adh8a, Alcohol dehydrogenase 8a, Danio rerio

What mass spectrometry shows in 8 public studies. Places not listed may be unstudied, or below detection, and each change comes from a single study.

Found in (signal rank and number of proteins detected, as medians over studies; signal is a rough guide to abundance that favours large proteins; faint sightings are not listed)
liver; no. 20 of 3000 (2 studies, 18 to 21)
gut; no. 26 of 480 (1 study)
testis; no. 100 of 1100 (1 study)
PAC2 cells; no. 290 of 6400 (1 study)
gastrointestinal tract; no. 410 of 1700 (1 study)
sperm; no. 790 of 4700 (1 study)
embryo; no. 870 of 1500 (1 study)
atrium; no. 2400 of 5300 (1 study)
ventricle; no. 2400 of 5000 (1 study)